Title: Cation/H(+) antiporter 17 (CHX17) in Arabidopsis thaliana [Q9SUQ7]

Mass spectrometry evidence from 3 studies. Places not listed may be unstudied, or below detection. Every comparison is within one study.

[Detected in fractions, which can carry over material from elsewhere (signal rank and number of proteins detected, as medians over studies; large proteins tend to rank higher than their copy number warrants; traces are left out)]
root, plasma membrane — rank 1200 of 4800 (1 study)

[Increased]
leaves of 28-day-old Arabidopsis thaliana plants; pNHP2 line vs wild type: quantified only in pNHP2 (n=3)

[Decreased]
Arabidopsis thaliana Col-0 plants; nitrogen starvation vs control with nitrogen: 1.6x (n=4)
Arabidopsis thaliana plants; nitrogen starvation vs control with nitrogen, in atg5 knockout: 1.6x (n=4)
Arabidopsis thaliana plants; nitrogen starvation vs control with nitrogen, in atg7 knockout: 2.6x (n=4)
Arabidopsis thaliana plants; nitrogen starvation vs control with nitrogen, in atg8 nine-gene mutant: 2x (n=4)